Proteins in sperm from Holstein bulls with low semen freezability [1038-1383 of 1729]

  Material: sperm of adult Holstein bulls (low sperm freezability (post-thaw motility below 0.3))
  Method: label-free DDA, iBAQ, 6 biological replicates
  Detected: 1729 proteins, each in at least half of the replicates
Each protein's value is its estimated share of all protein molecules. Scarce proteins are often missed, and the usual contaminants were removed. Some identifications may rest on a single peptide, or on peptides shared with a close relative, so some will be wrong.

symbol,protein name,amount (ppm),seen in
DCAF7,DDB1- and CUL4-associated factor 7,20,6/6
SNX5,Sorting nexin-5,20,6/6
ABI1,Abl-interactor 1,20,5/6
MMUT,"Methylmalonyl-CoA mutase, mitochondrial",20,6/6
NUP93,Nuclear pore complex protein Nup93,20,6/6
PGK1,Phosphoglycerate kinase 1,20,6/6
PC,"Pyruvate carboxylase, mitochondrial",20,6/6
A0A3Q1ND33,,20,6/6
LETMD1,LETM1 domain-containing protein 1,20,6/6
E1B7I3,,20,6/6
NME4,"Nucleoside diphosphate kinase, mitochondrial",20,6/6
B4GALT4,"Beta-1,4-galactosyltransferase",20,6/6
GLYCAM1,Glycosylation-dependent cell adhesion molecule 1,20,4/6
SLC25A10,Mitochondrial dicarboxylate carrier,20,6/6
ASAH1,Acid ceramidase,20,6/6
MAIP1,"m-AAA protease-interacting protein 1, mitochondrial",19,6/6
ANKEF1,Ankyrin repeat and EF-hand domain containing 1,19,6/6
FLAD1,FAD synthase,19,6/6
Q32LJ3,Uncharacterized protein CXorf65 homolog,19,5/6
DRC3,Dynein regulatory complex subunit 3,19,6/6
CTSB,Cathepsin B,19,6/6
NANS,N-acetylneuraminate-9-phosphate synthase,19,6/6
SSNA1,Microtubule nucleation factor SSNA1,19,5/6
EIF6,Eukaryotic translation initiation factor 6,19,6/6
PSMC2,26S proteasome regulatory subunit 7,19,6/6
SLC25A40,Mitochondrial glutathione transporter SLC25A40,19,6/6
BAG5,BAG family molecular chaperone regulator 5,19,6/6
SLC25A35,Solute carrier family 25 member 35,19,5/6
ALDH1A2,Aldehyde dehydrogenase 1 family member A2,19,6/6
PSMD14,26S proteasome non-ATPase regulatory subunit 14,19,6/6
VAPB,Vesicle-associated membrane protein-associated protein B,18,6/6
BLK,Tyrosine-protein kinase,18,5/6
GLRX5,"Glutaredoxin-related protein 5, mitochondrial",18,5/6
SPRYD4,SPRY domain-containing protein 4,18,6/6
TUBB2A,Tubulin beta chain,18,6/6
THEM4,Acyl-coenzyme A thioesterase THEM4,18,6/6
SPICE1,Cilia- and flagella-associated protein 44,18,6/6
G3N3N5,,17,6/6
PSAP,Prosaposin,17,5/6
CFAP157,Cilia- and flagella-associated protein 157,17,6/6
STX12,Syntaxin-12,17,3/6
CALR,Calreticulin,17,6/6
F1MWI1,Clusterin,17,6/6
VSTM2A,V-set and transmembrane domain-containing protein 2A,17,5/6
ATP11C,Phospholipid-transporting ATPase,17,6/6
GOT1L1,"Putative aspartate aminotransferase, cytoplasmic 2",17,6/6
BLMH,Bleomycin hydrolase,17,6/6
ARPC4,Actin-related protein 2/3 complex subunit 4,17,5/6
A0A3Q1NCK5,,17,6/6
LPP,LIM domain containing preferred translocation partner in lipoma,17,6/6
LGMN,Legumain,16,5/6
RAB18,Ras-related protein Rab-18,16,5/6
C18H19ORF41,C18H19ORF41 protein,16,6/6
PSMD1,26S proteasome non-ATPase regulatory subunit 1,16,6/6
PSMD4,26S proteasome non-ATPase regulatory subunit 4,16,5/6
PA2G4,Proliferation-associated protein 2G4,16,6/6
BPNT1,"3'(2'),5'-bisphosphate nucleotidase 1",16,5/6
HINT3,Adenosine 5'-monophosphoramidase HINT3,16,4/6
BTBD16,BTB/POZ domain-containing protein 16,16,6/6
RSF1,Remodeling and spacing factor 1,16,6/6
INHCA,Inhibitor of carbonic anhydrase,16,6/6
CCDC39,Coiled-coil domain-containing protein 39,16,6/6
DNAJC5G,"DnaJ (Hsp40) homolog, subfamily C, member 5 gamma",16,6/6
PDGFA,Platelet-derived growth factor subunit A,16,5/6
RAB10,small monomeric GTPase,16,5/6
PAM16,Mitochondria-associated granulocyte macrophage CSF-signaling molecule,15,4/6
SLC25A13,Solute carrier family 25 member 13,15,6/6
DRC7,Dynein regulatory complex subunit 7,15,6/6
MTX1,Metaxin-1,15,6/6
PAOX,Peroxisomal N(1)-acetyl-spermine/spermidine oxidase,15,6/6
PPP3CC,Serine/threonine-protein phosphatase,15,6/6
FDXR,"NADPH:adrenodoxin oxidoreductase, mitochondrial",15,6/6
TIMM50,Mitochondrial import inner membrane translocase subunit TIM50,15,6/6
IL12B,Interleukin-12 subunit beta,15,6/6
LOC523458,Core Histone H2A/H2B/H3 domain-containing protein,15,4/6
CATIP,Ciliogenesis-associated TTC17-interacting protein,15,6/6
DNAI4,Dynein axonemal intermediate chain 4,15,6/6
CFAP299,Cilia- and flagella-associated protein 299,15,5/6
PRDX4,Peroxiredoxin-4,15,6/6
HIGD2A,"HIG1 domain family, member 2A",15,5/6
PRM1,Sperm protamine P1,15,6/6
DAZAP1,DAZ-associated protein 1,15,6/6
F1MI34,,14,6/6
FABP5,Fatty acid-binding protein 5,14,3/6
CNTFR,Ciliary neurotrophic factor receptor subunit alpha,14,6/6
LOC100141266,Tubulin alpha chain,14,6/6
TUBB6,Tubulin beta-6 chain,14,5/6
RMDN1,Regulator of microtubule dynamics protein 1,14,6/6
TRAPPC4,Trafficking protein particle complex subunit 4,14,6/6
LRRC57,Leucine-rich repeat-containing protein 57,14,6/6
SLC25A19,Mitochondrial thiamine pyrophosphate carrier,14,6/6
ENPEP,Aminopeptidase,14,6/6
PHF7,PHD finger protein 7,14,5/6
TSN,Translin,14,6/6
PGM1,Phosphoglucomutase-1,14,6/6
ARG2,"Arginase-2, mitochondrial",14,6/6
NSFL1C,NSFL1 cofactor p47,14,4/6
PRSS48,tryptase,14,5/6
CARS2,"Cysteine--tRNA ligase, mitochondrial",14,6/6
ATIC,Bifunctional purine biosynthesis protein ATIC,14,6/6
TNFSF13,Tumor necrosis factor ligand superfamily member 13,14,4/6
PSMC5,26S proteasome regulatory subunit 8,14,6/6
RAB1B,Ras-related protein Rab-1B,14,6/6
PCCB,"Propionyl-CoA carboxylase beta chain, mitochondrial",13,6/6
SEC11A,Signal peptidase complex catalytic subunit SEC11A,13,6/6
ATP6V1D,V-type proton ATPase subunit D,13,6/6
SPATA24,Spermatosis associated 24,13,5/6
CFAP251,Cilia- and flagella-associated protein 251,13,6/6
STX2,Syntaxin 2,13,6/6
PMPCB,Mitochondrial-processing peptidase subunit beta,13,6/6
SPINLW1,"Serine peptidase inhibitor-like, with Kunitz and WAP domains 1 (Eppin)",13,3/6
G3MZT7,,13,6/6
PSMC4,26S proteasome regulatory subunit 6B,13,6/6
SPMIP2,Protein SPMIP2,13,5/6
HYOU1,Hypoxia up-regulated protein 1,13,6/6
CBY2,Protein chibby homolog 2,13,5/6
NPEPPS,Aminopeptidase,13,6/6
CATHL1,Cathelicidin-1,13,4/6
SMPDL3A,Cyclic GMP-AMP phosphodiesterase SMPDL3A,13,6/6
S100A8,Protein S100-A8,13,4/6
TSNAXIP1,Translin associated factor X interacting protein 1,13,6/6
RAB39A,"RAB39A, member RAS onco family",13,6/6
CYB5R3,NADH-cytochrome b5 reductase 3,13,6/6
PMPCA,Mitochondrial-processing peptidase subunit alpha,13,6/6
S100A9,Protein S100-A9,13,4/6
CFAP119,Cilia and flagella associated protein 119,12,6/6
BPGM,Bisphosphoglycerate mutase,12,6/6
USP50,Ubiquitin carboxyl-terminal hydrolase 50,12,4/6
DNAJA4,DnaJ heat shock protein family (Hsp40) member A4,12,6/6
F2Z4F5,,12,6/6
RTDR1,Rhabdoid tumor deletion region gene 1,12,6/6
OPLAH,5-oxoprolinase,12,6/6
LRRCC1,Leucine-rich repeat and coiled-coil domain-containing protein 1,12,6/6
TEX26,C12H13ORF26 protein,12,5/6
AZGP1,Zinc-alpha-2-glycoprotein,12,6/6
PARL,"Presenilin-associated rhomboid-like protein, mitochondrial",12,6/6
ERLIN2,Erlin-2,12,6/6
LOC528518,Alpha-mannosidase,12,6/6
PSME4,Proteasome activator complex subunit 4,12,6/6
PISD,"Phosphatidylserine decarboxylase proenzyme, mitochondrial",12,6/6
TOM1,Target of myb1,12,3/6
PHTF1,Protein PHTF1,12,6/6
NUP62,Nuclear pore glycoprotein p62,12,6/6
REXO2,"Oligoribonuclease, mitochondrial",12,6/6
DCDC2C,Doublecortin domain-containing protein 2C,12,5/6
QDPR,Dihydropteridine reductase,12,6/6
A0A3Q1LZY9,,11,6/6
XPO7,XPO7 protein,11,6/6
ANXA4,Annexin A4,11,4/6
RPS14,Small ribosomal subunit protein uS11,11,3/6
AASS,"Alpha-aminoadipic semialdehyde synthase, mitochondrial",11,6/6
DNAJB6,DnaJ homolog subfamily B member 6,11,4/6
CFAP69,Cilia and flagella associated protein 69,11,6/6
TUBA8,Tubulin alpha-8 chain,11,6/6
CLN3,Battenin,11,5/6
SMPD4,Sphingomyelin phosphodiesterase 4,11,6/6
GSR,Glutathione reductase,11,5/6
PSMD12,26S proteasome non-ATPase regulatory subunit 12,11,6/6
USP7,Ubiquitin carboxyl-terminal hydrolase 7,11,6/6
ADPRS,ADP-ribosylhydrolase ARH3,11,5/6
FAM3C,Protein FAM3C,11,5/6
TRIM42,Tripartite motif containing 42,11,6/6
CDC37,Hsp90 co-chaperone Cdc37,11,6/6
NDUFB3,NADH dehydrogenase [ubiquinone] 1 beta subcomplex subunit 3,11,5/6
SPEF2,Sperm flagella 2 protein,10,6/6
LOC777692,Uncharacterized protein LOC777692,10,5/6
CEP135,Centrosomal protein 135,10,6/6
PRDX1,Peroxiredoxin-1,10,4/6
MMAA,MMAA protein,10,6/6
TUBA1D,Tubulin alpha-1D chain,10,5/6
LGALSL,Galectin,10,5/6
NADK2,"NAD kinase 2, mitochondrial",10,6/6
SAXO5,Stabilizer of axonemal microtubules 5,10,5/6
SAR1B,Small COPII coat GTPase SAR1B,10,4/6
ACAT2,Acetyl-CoA acetyltransferase 2,10,5/6
LRRC43,Leucine rich repeat containing 43,10,6/6
A0A3Q1M0L2,,10,5/6
CLIC1,Chloride intracellular channel protein 1,10,6/6
STUB1,E3 ubiquitin-protein ligase CHIP,10,6/6
SMARCC2,"SWI/SNF related, matrix associated, actin dependent regulator of chromatin subfamily c member 2",9.9,5/6
ENPP3,Ectonucleotide pyrophosphatase/phosphodiesterase family member 3,9.9,6/6
LY6G5C,Lymphocyte antigen 6 complex locus protein G5c,9.9,4/6
NUCB2,Nucleobindin 2,9.8,5/6
CFAP184,CCDC96 protein,9.8,6/6
EXOC1,Exocyst complex component 1,9.8,3/6
SNAP29,Synaptosomal-associated protein 29,9.8,4/6
ABCG2,Broad substrate specificity ATP-binding cassette transporter ABCG2,9.6,6/6
SELENOF,Selenoprotein F,9.6,5/6
CUTC,Copper homeostasis protein cutC homolog,9.6,6/6
ABHD16A,Phosphatidylserine lipase ABHD16A,9.5,6/6
PRSS45,Serine protease 45,9.5,5/6
HSPA13,Heat shock 70 kDa protein 13,9.5,6/6
TPP1,Tripeptidyl-peptidase 1,9.5,5/6
GML,Glycosylphosphatidylinositol anchored molecule like,9.5,4/6
Q28006,Tyrosine-protein phosphatase non-receptor type 13,9.5,6/6
JAGN1,Protein jagunal homolog 1,9.4,3/6
SLC25A41,Mitochondrial carrier protein SCaMC-3L,9.4,6/6
RNH1,Ribonuclease inhibitor,9.4,6/6
ATP1A1,Sodium/potassium-transporting ATPase subunit alpha-1,9.4,6/6
IPO5,Importin 5,9.4,6/6
AMZ2,Archaemetzincin-2,9.4,6/6
TREH,Trehalase,9.4,6/6
TMEM177,Transmembrane protein 177,9.3,5/6
ACACB,Acetyl-CoA carboxylase 1,9.3,6/6
ANGEL2,Protein angel homolog 2,9.3,6/6
RTCB,RNA-splicing ligase RtcB homolog,9.3,6/6
TIMM44,Mitochondrial import inner membrane translocase subunit TIM44,9.3,6/6
FERMT1,FERM domain containing kindlin 1,9.2,5/6
SLC25A24,Mitochondrial adenyl nucleotide antiporter SLC25A24,9.2,5/6
GLUD1,"Glutamate dehydrogenase 1, mitochondrial",9.2,5/6
CBR4,3-oxoacyl-[acyl-carrier-protein] reductase,9.2,6/6
OSTF1,Osteoclast-stimulating factor 1,9.1,4/6
HDHD3,Haloacid dehalogenase-like hydrolase domain-containing protein 3,9.1,6/6
LOC532875,AAA+ ATPase domain-containing protein,9.1,6/6
A0A3Q1LHS9,ADAM metallopeptidase domain 29,9.1,6/6
CNDP2,Cytosolic non-specific dipeptidase,9.1,6/6
YWHAB,14-3-3 protein beta/alpha,8.9,6/6
FLJ36812,Leucine-rich repeat-containing protein 57,8.9,4/6
LMNTD2,Lamin tail domain containing 2,8.8,6/6
SMG8,SMG8 nonsense mediated mRNA decay factor,8.8,6/6
Q2HJH3,Ester hydrolase C11orf54 homolog,8.8,6/6
VKORC1,Vitamin K epoxide reductase complex subunit 1,8.7,4/6
SLC25A42,Mitochondrial coenzyme A transporter SLC25A42,8.7,6/6
VPS29,Vacuolar protein sorting-associated protein 29,8.6,5/6
CNDP1,Carnosine dipeptidase 1,8.6,5/6
AIFM1,"Apoptosis-inducing factor 1, mitochondrial",8.4,5/6
SPMIP3,Protein SPMIP3,8.4,5/6
EHD1,EH domain-containing protein 1,8.3,6/6
F1MXN1,,8.3,4/6
CTSA,Carboxypeptidase,8.3,5/6
GFUS,GDP-L-fucose synthase,8.3,6/6
WDR1,WD repeat-containing protein 1,8.3,6/6
WDR64,WD repeat domain 64,8.2,6/6
GSTM1,Glutathione S-transferase Mu 1,8.2,6/6
BASP1,Brain acid soluble protein 1,8.1,6/6
GFER,Sulfhydryl oxidase,8,6/6
RDH14,Retinol dehydrogenase 14,7.9,4/6
PCCA,"Propionyl-CoA carboxylase alpha chain, mitochondrial",7.9,6/6
ATP2B4,Plasma membrane calcium-transporting ATPase 4,7.9,6/6
TRIM23,E3 ubiquitin-protein ligase TRIM23,7.8,6/6
ENO4,phosphopyruvate hydratase,7.8,6/6
EEF2,Elongation factor 2,7.8,6/6
E9LZ03,Prominin-1,7.8,6/6
ALPL,"Alkaline phosphatase, tissue-nonspecific isozyme",7.7,5/6
NEDD8,Ubiquitin-like protein NEDD8,7.7,5/6
HSPBP1,Hsp70-binding protein 1,7.6,5/6
PRDX6,Peroxiredoxin-6,7.6,4/6
TALDO1,Transaldolase,7.6,6/6
DGKA,Diacylglycerol kinase alpha,7.6,5/6
IQCA1L,IQ motif containing with AAA domain 1 like,7.6,6/6
DCUN1D1,DCN1-like protein,7.6,5/6
IQCG,Dynein regulatory complex protein 9,7.5,6/6
E1B7P6,,7.5,5/6
UCHL5,Ubiquitin carboxyl-terminal hydrolase isozyme L5,7.5,6/6
PLTP,Phospholipid transfer protein,7.5,4/6
CFAP96,Cilia-and flagella-associated protein 96,7.5,4/6
CLMN,Calmin,7.5,6/6
SPG7,Mitochondrial inner membrane m-AAA protease component paraplegin,7.4,6/6
SLIT3,Slit guidance ligand 3,7.4,6/6
ARMH1,Armadillo-like helical domain containing protein 1,7.4,6/6
SLCO6A1,Solute carrier organic anion transporter family member,7.3,6/6
NAPA,Alpha-soluble NSF attachment protein,7.3,6/6
LAMP2,Lysosome-associated membrane glycoprotein 2,7.3,5/6
ASPH,Aspartyl/asparaginyl beta-hydroxylase,7.2,6/6
GLB1L3,Beta-galactosidase,7.2,6/6
CUL4A,Cullin 4A,7.2,6/6
PPM1B,Protein phosphatase 1B,7.2,6/6
RSPH10B,Radial spoke head 10 homolog B,7.1,6/6
OPA1,"Dynamin-like GTPase OPA1, mitochondrial",7.1,6/6
CLPB,Mitochondrial disaggregase,7.1,6/6
PSEN1,Presenilin-1,7.1,3/6
AAAS,Aladin,7,6/6
COPS4,COP9 signalosome complex subunit 4,7,6/6
PSMA7,Proteasome subunit alpha type-7,7,6/6
ACO1,Cytoplasmic aconitate hydratase,6.9,6/6
A0A3Q1LMF9,,6.9,3/6
GNAS,Guanine nucleotide-binding protein G(s) subunit alpha isoforms short,6.9,4/6
St6 Gal I,"Beta-galactoside alpha-2,6-sialyltransferase 1",6.8,5/6
LRRC18,Leucine-rich repeat-containing protein 18,6.7,5/6
SLC26A8,Testis anion transporter 1,6.7,6/6
HTRA1,Serine protease HTRA1,6.7,6/6
MVB12A,Multivesicular body subunit 12A,6.6,3/6
ADAM10,Disintegrin and metalloproteinase domain-containing protein 10,6.5,4/6
NIT2,Omega-amidase NIT2,6.5,4/6
CFAP74,Cilia- and flagella-associated protein 74,6.4,6/6
PPP2R2A,Serine/threonine-protein phosphatase 2A 55 kDa regulatory subunit B,6.4,6/6
GET4,Golgi to ER traffic protein 4 homolog,6.4,5/6
NQO2,Ribosyldihydronicotinamide dehydrogenase [quinone],6.3,3/6
RAB25,Ras-related protein Rab-25,6.2,4/6
GNPTG,N-acetylglucosamine-1-phosphotransferase subunit gamma,6.2,6/6
TUBB4A,Tubulin beta-4A chain,6.2,4/6
DHRS7B,Dehydrogenase/reductase SDR family member 7B,6.2,6/6
KPNA4,Importin subunit alpha,6.2,4/6
ANXA1,Annexin A1,6.1,5/6
PPM1A,Protein phosphatase 1A,6.1,5/6
GLYCTK,Glycerate kinase,6,6/6
SLC44A2,Choline transporter-like protein 2,6,6/6
EPRS1,Bifunctional glutamate/proline--tRNA ligase,6,6/6
ARL3,ADP-ribosylation factor-like protein 3,6,5/6
OXSM,"3-oxoacyl-[acyl-carrier-protein] synthase, mitochondrial",5.9,5/6
PLS3,Plastin-3,5.9,6/6
EHD4,EH domain containing 4,5.9,6/6
SPOCK1,Testican-3,5.9,5/6
FBLN5,Fibulin-5,5.9,5/6
NHERF1,Na(+)/H(+) exchange regulatory cofactor NHE-RF1,5.8,5/6
IFT25,Intraflagellar transport protein 25 homolog,5.8,3/6
DNAH17,Dynein axonemal heavy chain 17,5.8,6/6
SLC30A3,Probable proton-coupled zinc antiporter SLC30A3,5.8,5/6
ADCK5,AarF domain containing kinase 5,5.8,6/6
GLIPR1L2,GLIPR1 like 2,5.7,5/6
NIF3L1,NIF3-like protein 1,5.7,5/6
TOM1L2,Target of myb1 like 2 membrane trafficking protein,5.7,4/6
CBR1,Carbonyl reductase [NADPH] 1,5.6,4/6
PGRMC2,Membrane-associated progesterone receptor component 1,5.6,3/6
GANAB,Neutral alpha-glucosidase AB,5.6,6/6
DHRS11,Dehydrogenase/reductase SDR family member 11,5.6,5/6
A0A3Q1MXP3,,5.6,3/6
LOC522479,Serpin domain-containing protein,5.6,6/6
MCCC2,"Methylcrotonoyl-CoA carboxylase beta chain, mitochondrial",5.5,6/6
MGST3,"Glutathione S-transferase 3, mitochondrial",5.5,3/6
DNAJA2,DnaJ homolog subfamily A member 2,5.4,5/6
QRICH2,Glutamine rich 2,5.4,6/6
TOLLIP,Toll-interacting protein,5.4,6/6
RAP1GDS1,Rap1 GTPase-GDP dissociation stimulator 1,5.4,4/6
ADGB,RNA-directed DNA polymerase,5.3,6/6
ACSL3,long-chain-fatty-acid--CoA ligase,5.3,5/6
CA8,Carbonic anhydrase-related protein,5.3,4/6
G3MXM2,,5.3,5/6
CDC14B,protein-tyrosine-phosphatase,5.3,5/6
BBOF1,Basal body-orientation factor 1,5.3,6/6
ABCA3,ATP binding cassette subfamily A member 3,5.3,6/6
SEC22B,Vesicle-trafficking protein SEC22b,5.2,4/6
IQCF6,IQ motif containing F6,5.2,4/6
NUP205,Nucleoporin 205,5.2,6/6
LOC112447830,Uncharacterized protein,5.2,6/6
LMNTD1,Lamin tail domain containing 1,5.2,5/6
PPP2R5A,Serine/threonine-protein phosphatase 2A 56 kDa regulatory subunit,5.2,4/6
CIAPIN1,Anamorsin,5.2,5/6
A0A3Q1N511,,5.1,4/6
GBA2,Non-lysosomal glucosylceramidase,5.1,6/6
P4HB,Protein disulfide-isomerase,5.1,6/6
G3N2P8,,5,4/6
L2HGDH,"L-2-hydroxyglutarate dehydrogenase, mitochondrial",5,5/6
A0A3Q1M047,,5,6/6
EIF5A,Eukaryotic translation initiation factor 5A-1,5,4/6
MCCC1,"Methylcrotonoyl-CoA carboxylase subunit alpha, mitochondrial",4.9,6/6